# Glucosamine-fructose-6-phosphateaminotransferase (glmS3) in Rhizobium favelukesii

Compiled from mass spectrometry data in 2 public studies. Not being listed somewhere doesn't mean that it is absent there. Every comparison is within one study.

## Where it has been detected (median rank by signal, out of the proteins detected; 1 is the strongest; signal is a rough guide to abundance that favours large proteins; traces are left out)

* cultured cells [rank 440 of 3300 (1 study)]

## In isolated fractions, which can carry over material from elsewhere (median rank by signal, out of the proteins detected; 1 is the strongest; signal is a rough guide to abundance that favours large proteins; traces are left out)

* cultured cells, membranes [rank 390 of 2800 (1 study)]
* cultured cells, cytosol [rank 520 of 1800 (1 study)]